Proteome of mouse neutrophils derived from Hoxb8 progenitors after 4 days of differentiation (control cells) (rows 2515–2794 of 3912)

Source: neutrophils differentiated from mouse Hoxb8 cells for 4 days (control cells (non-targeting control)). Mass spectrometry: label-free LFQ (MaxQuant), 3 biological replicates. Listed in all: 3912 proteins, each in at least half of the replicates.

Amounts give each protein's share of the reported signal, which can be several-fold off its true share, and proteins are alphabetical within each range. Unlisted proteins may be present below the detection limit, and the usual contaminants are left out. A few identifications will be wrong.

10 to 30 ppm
Gene	Description
Abcb10	ATP-binding cassette sub-family B member 10, mitochondrial
Abcb7	Iron-sulfur clusters transporter ABCB7, mitochondrial
Abcc4	ATP-binding cassette sub-family C member 4
Abcd3	ATP-binding cassette sub-family D member 3
Abhd11	sn-1-specific diacylglycerol lipase ABHD11
Abraxas2	BRISC complex subunit Abraxas 2
Acad8	Isobutyryl-CoA dehydrogenase, mitochondrial
Acadvl	Very long-chain specific acyl-CoA dehydrogenase, mitochondrial
Actr1b	Beta-centractin
Adap1	ArfGAP with dual PH domains 1
Aga	N(4)-(beta-N-acetylglucosaminyl)-L-asparaginase
Agfg2	Arf-GAP domain and FG repeat-containing protein 2
Aim2	Interferon-inducible protein AIM2
Ak3	GTP:AMP phosphotransferase AK3, mitochondrial
Akap10	A-kinase anchor protein 10, mitochondrial
Akap13	A-kinase anchor protein 13
Akr1b10	aldose reductase
Akt2	RAC-beta serine/threonine-protein kinase
Alas1	5-aminolevulinate synthase, non-specific, mitochondrial
Ankle2	Ankyrin repeat and LEM domain-containing protein 2
Ankrd17	Ankyrin repeat domain-containing protein 17
Anks1a	Ankyrin repeat and SAM domain-containing protein 1A
Ap1s2	AP-1 complex subunit sigma-2
Ap2s1	AP-2 complex subunit sigma
Apool	MICOS complex subunit Mic27
Appl1	DCC-interacting protein 13-alpha
Arap3	Arf-GAP with Rho-GAP domain, ANK repeat and PH domain-containing protein 3
Arfip1	Arfaptin-1
Arl6ip6	ADP-ribosylation factor-like protein 6-interacting protein 6
Asph	Aspartyl/asparaginyl beta-hydroxylase
Aspscr1	Tether containing UBX domain for GLUT4
Atad3a	ATPase family AAA domain-containing protein 3A
Atg4b	Cysteine protease ATG4B
Atl2	Atlastin-2
Atxn2l	Ataxin-2-like protein
B3GNT2	N-acetyllactosaminide beta-1,3-N-acetylglucosaminyltransferase 2
B4galt1	Beta-1,4-galactosyltransferase 1
Bcl2l1	Bcl-2-like protein 1
Bicd2	Protein bicaudal D homolog 2
Bmx	Cytoplasmic tyrosine-protein kinase BMX
Cc2d1b	Coiled-coil and C2 domain-containing protein 1B
Ccdc12	Coiled-coil domain-containing protein 12
Ccdc22	Coiled-coil domain-containing protein 22
Ccdc47	PAT complex subunit CCDC47
Ccpg1	Cell cycle progression protein 1
Cdc123	Translation initiation factor eIF2 assembly protein
Cdc73	Parafibromin
Cdk5	Cyclin-dependent kinase 5
Cdk9	Cyclin-dependent kinase 9
Cenpv	Centromere protein V
Cfap20	Cilia- and flagella-associated protein 20
Cfp	Properdin
Chtf18	Chromosome transmission fidelity protein 18 homolog
Chtop	Chromatin target of PRMT1 protein
Clcc1	Chloride channel CLIC-like protein 1
Cln5	Bis(monoacylglycero)phosphate synthase CLN5
Clptm1l	Lipid scramblase CLPTM1L
Clpx	ATP-dependent clpX-like chaperone, mitochondrial
Cmip	C-Maf-inducing protein
Cmpk2	UMP-CMP kinase 2, mitochondrial
Cmtr1	Cap-specific mRNA (nucleoside-2'-O-)-methyltransferase 1
Cnot7	CCR4-NOT transcription complex subunit 7
Cnot9	CCR4-NOT transcription complex subunit 9
Cog3	Conserved oligomeric Golgi complex subunit 3
Commd4	COMM domain-containing protein 4
Cpsf1	Cleavage and polyadenylation specificity factor subunit 1
Csnk1a1	Casein kinase I isoform alpha
Ctsc	Dipeptidyl peptidase 1
Cul5	Cullin-5
Cyp20a1	Cytochrome P450 20A1
Cyth1	Cytohesin-1
Dap3	Small ribosomal subunit protein mS29
Dapp1	Dual adapter for phosphotyrosine and 3-phosphotyrosine and 3-phosphoinositide
Dbt	Lipoamide acyltransferase component of branched-chain alpha-keto acid dehydrogenase complex, mitochondrial
Dcaf7	DDB1- and CUL4-associated factor 7
Dctn4	Dynactin subunit 4
Dennd10	DENN domain-containing protein 10
Dgkg	Diacylglycerol kinase gamma
Dhrs4	Dehydrogenase/reductase SDR family member 4
Dock7	Dedicator of cytokinesis protein 7
Dpp9	Dipeptidyl peptidase 9
Eea1	Early endosome antigen 1
Eed	Polycomb protein EED
Eif2a	Eukaryotic translation initiation factor 2A
Eif2ak2	Interferon-induced, double-stranded RNA-activated protein kinase
Eif4g3	Eukaryotic translation initiation factor 4 gamma 3
Endod1	Endonuclease domain-containing 1 protein
Etfdh	Electron transfer flavoprotein-ubiquinone oxidoreductase, mitochondrial
Exoc2	Exocyst complex component 2
Exosc4	Exosome complex component RRP41
Fgfr1op2	FGFR1 oncogene partner 2 homolog
Gak	Cyclin-G-associated kinase
Galnt1	Polypeptide N-acetylgalactosaminyltransferase 1
Gfpt1	Glutamine--fructose-6-phosphate aminotransferase [isomerizing] 1
Gmppa	Mannose-1-phosphate guanylyltransferase regulatory subunit alpha
Golph3	Golgi phosphoprotein 3
Gosr2	Golgi SNAP receptor complex member 2
Gstz1	Maleylacetoacetate isomerase
Gtf2f2	General transcription factor IIF subunit 2
Gtf2h4	General transcription factor IIH subunit 4
H6pd	GDH/6PGL endoplasmic bifunctional protein
Hdgfl2	Hepatoma-derived growth factor-related protein 2
Hectd1	E3 ubiquitin-protein ligase HECTD1
Hectd3	E3 ubiquitin-protein ligase HECTD3
Hgf	Hepatocyte growth factor
Hgsnat	Heparan-alpha-glucosaminide N-acetyltransferase
Hikeshi	Protein Hikeshi
Hip1r	Huntingtin-interacting protein 1-related protein
Hmbs	Porphobilinogen deaminase
Hsdl2	Hydroxysteroid dehydrogenase-like protein 2
Htatip2	Protein HTATIP2
Htatsf1	17S U2 SnRNP complex component HTATSF1
Htra2	Serine protease HTRA2, mitochondrial
Ik	Protein Red
Irf3	Interferon regulatory factor 3
Irgm1	Immunity-related GTPase family M protein 1
Itgb1	Integrin beta-1
Itgb3	Integrin beta-3
Itpr1	Inositol 1,4,5-trisphosphate-gated calcium channel ITPR1
Itpr2	Inositol 1,4,5-trisphosphate-gated calcium channel ITPR2
Jpt1	Jupiter microtubule associated homolog 1
Kntc1	Kinetochore-associated protein 1
Larp4b	La-related protein 4B
Limk2	LIM domain kinase 2
Lmf2	Lipase maturation factor 2
Lpcat4	Lysophospholipid acyltransferase LPCAT4
LRWD1	Leucine-rich repeat and WD repeat-containing protein 1
Lsm7	U6 snRNA-associated Sm-like protein LSm7
Luc7l	Putative RNA-binding protein Luc7-like 1
Lzic	Protein LZIC
Maip1	m-AAA protease-interacting protein 1, mitochondrial
Map1s	Microtubule-associated protein 1S
Milr1	Allergin-1
Mindy1	Ubiquitin carboxyl-terminal hydrolase MINDY-1
Mix23	Protein MIX23
Morf4l1	Mortality factor 4-like protein 1
Mrpl22	Large ribosomal subunit protein uL22m
Mrpl24	Large ribosomal subunit protein uL24m
Mrpl45	Large ribosomal subunit protein mL45
Mrpl9	Large ribosomal subunit protein bL9m
Mrps10	Small ribosomal subunit protein uS10m
Mrps2	Small ribosomal subunit protein uS2m
Mrps23	Small ribosomal subunit protein mS23
Mrps35	Small ribosomal subunit protein mS35
Mrps9	Small ribosomal subunit protein uS9m
Mtarc2	Mitochondrial amidoxime reducing component 2
Mtx2	Metaxin-2
Myef2	Myelin expression factor 2
Naa10	N-alpha-acetyltransferase 10
Naa15	N-alpha-acetyltransferase 15, NatA auxiliary subunit
Naga	Alpha-N-acetylgalactosaminidase
Nagk	N-acetyl-D-glucosamine kinase
Nat10	RNA cytidine acetyltransferase
Nbas	Neuroblastoma amplified sequence
Ncapd3	Condensin-2 complex subunit D3
Ncbp2	Nuclear cap-binding protein subunit 2
Ndufa5	NADH dehydrogenase [ubiquinone] 1 alpha subcomplex subunit 5
Nedd4l	E3 ubiquitin-protein ligase NEDD4-like
Nedd8	Ubiquitin-like protein NEDD8
Nfs1	Cysteine desulfurase
Nkap/Nkapl	NF-kappa-B-activating protein
Nln	Neurolysin, mitochondrial
Nop9	Nucleolar protein 9
Nubp2	Cytosolic Fe-S cluster assembly factor NUBP2
Nudcd2	NudC domain-containing protein 2
Nup35	Nucleoporin NUP35
Ociad1	OCIA domain-containing protein 1
Odf2	Outer dense fiber protein 2
Odr4	Protein odr-4 homolog
Opa1	Dynamin-like GTPase OPA1, mitochondrial
Ormdl2	ORM1-like protein 2
Osbp	Oxysterol-binding protein 1
Osgep	tRNA N6-adenosine threonylcarbamoyltransferase
Pbrm1	Protein polybromo-1
Pcif1	mRNA (2'-O-methyladenosine-N(6)-)-methyltransferase
Pdcd4	Programmed cell death protein 4
Pepd	Xaa-Pro dipeptidase
Pes1	Pescadillo homolog
Pira12	Paired-Ig-like receptor A12
Plekhf2	Pleckstrin homology domain-containing family F member 2
Plrg1	Pleiotropic regulator 1
Pnpt1	Polyribonucleotide nucleotidyltransferase 1, mitochondrial
Polr2e	DNA-directed RNA polymerases I, II, and III subunit RPABC1
Ppm1a	Protein phosphatase 1A
Ppm1b	Protein phosphatase 1B
Ppme1	Protein phosphatase methylesterase 1
Ppp2r5e	Serine/threonine-protein phosphatase 2A 56 kDa regulatory subunit epsilon isoform
Ppp4r1	Serine/threonine-protein phosphatase 4 regulatory subunit 1
Prpf38a	Pre-mRNA-splicing factor 38A
Pten	Phosphatidylinositol 3,4,5-trisphosphate 3-phosphatase and dual-specificity protein phosphatase PTEN
Ptpmt1	Phosphatidylglycerophosphatase and protein-tyrosine phosphatase 1
Ptrhd1	Putative peptidyl-tRNA hydrolase PTRHD1
Pts	6-pyruvoyl tetrahydrobiopterin synthase
Pum2	Pumilio homolog 2
Pym1	Partner of Y14 and mago
Q91V76	Ester hydrolase C11orf54 homolog
Rad50	DNA repair protein RAD50
Rap1gds1	Rap1 GTPase-GDP dissociation stimulator 1
Rbm10	RNA-binding protein 10
Rbm15	RNA-binding protein 15
Rbm17	Splicing factor 45
Rbmx	RNA-binding motif protein, X chromosome
Rcor1	REST corepressor 1
Rgn	Regucalcin
Rgs18	Regulator of G-protein signaling 18
Rhot1	Mitochondrial Rho GTPase 1
Rida	2-iminobutanoate/2-iminopropanoate deaminase
Rps6kb1	Ribosomal protein S6 kinase beta-1
Rsl1d1	Ribosomal L1 domain-containing protein 1
Rufy1	RUN and FYVE domain-containing protein 1
Runx1	Runt-related transcription factor 1
Scrn3	Secernin-3
Sel1l	Protein sel-1 homolog 1
Selenbp1/Selenbp2	Methanethiol oxidase
Sgta	Small glutamine-rich tetratricopeptide repeat-containing protein alpha
Slc12a9	Solute carrier family 12 member 9
Slc2a6	Solute carrier family 2, facilitated glucose transporter member 6
Slc30a7	Zinc transporter 7
Slc38a1	Sodium-coupled neutral amino acid symporter 1
Slfn1	Schlafen family member 1
Smap	Small acidic protein
Smdt1	Essential MCU regulator, mitochondrial
Snx17	Sorting nexin-17
Snx18	Sorting nexin-18
Sp3	Transcription factor Sp3
Sphk2	Sphingosine kinase 2
Spns1	Protein spinster homolog 1
Spr	Sepiapterin reductase
Sqle	Squalene monooxygenase
Sra1	Steroid receptor RNA activator 1
Srgap2	SLIT-ROBO Rho GTPase-activating protein 2
Srp9	Signal recognition particle 9 kDa protein
Srpk1	SRSF protein kinase 1
Stard5	StAR-related lipid transfer protein 5
Stk16	Serine/threonine-protein kinase 16
Stub1	E3 ubiquitin-protein ligase CHIP
Stx18	Syntaxin-18
Stx4	Syntaxin-4
Stxbp3	Syntaxin-binding protein 3
Surf1	Surfeit locus protein 1
Tbc1d13	TBC1 domain family member 13
Tbc1d5	TBC1 domain family member 5
Tbc1d8	TBC1 domain family member 8
Tbcel	Tubulin-specific chaperone cofactor E-like protein
Tbl2	Transducin beta-like protein 2
Thoc2	THO complex subunit 2
Thop1	Thimet oligopeptidase
Tigar	Fructose-2,6-bisphosphatase TIGAR
Timm9	Mitochondrial import inner membrane translocase subunit Tim9
Tma16	Translation machinery-associated protein 16
Tmem167a	Protein kish-A
Tnfaip2	Tumor necrosis factor alpha-induced protein 2
Tpst2	Protein-tyrosine sulfotransferase 2
Trappc5	Trafficking protein particle complex subunit 5
Trappc6b	Trafficking protein particle complex subunit 6B
Trp53i11	Tumor protein p53-inducible protein 11
Tti1	TELO2-interacting protein 1 homolog
Uba7	Ubiquitin-like modifier-activating enzyme 7
Ube2f	NEDD8-conjugating enzyme UBE2F
Ube2g1	Ubiquitin-conjugating enzyme E2 G1
Ube3a	Ubiquitin-protein ligase E3A
Ubp1	Upstream-binding protein 1
Ubtf	Nucleolar transcription factor 1
Ufl1	E3 UFM1-protein ligase 1
Ufsp2	Ufm1-specific protease 2
Unc119	Protein unc-119 homolog A
Upf2	Regulator of nonsense transcripts 2
Use1	Vesicle transport protein USE1
Utp6	U3 small nucleolar RNA-associated protein 6 homolog
Vmp1	Vacuole membrane protein 1
Vps16	Vacuolar protein sorting-associated protein 16 homolog
Vps25	Vacuolar protein-sorting-associated protein 25
Vps35l	VPS35 endosomal protein-sorting factor-like
Vrk3	Serine/threonine-protein kinase VRK3
Wac	WW domain-containing adapter protein with coiled-coil
Washc5	WASH complex subunit 5
Wdr12	Ribosome biogenesis protein WDR12
Wdr18	WD repeat-containing protein 18
Wnk1	Serine/threonine-protein kinase WNK1
Zcchc8	Zinc finger CCHC domain-containing protein 8